Title: C9orf64 (Queuosine 5'-phosphate N-glycosylase/hydrolase) in Gallus gallus [E1C455]

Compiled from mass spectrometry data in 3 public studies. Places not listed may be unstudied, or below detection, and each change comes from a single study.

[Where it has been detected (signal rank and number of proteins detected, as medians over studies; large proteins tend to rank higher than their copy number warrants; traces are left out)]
* embryonic fibroblasts — no. 890 of 2300 (1 study)
* brain — no. 1500 of 6300 (1 study)
* liver — no. 2200 of 5300 (1 study)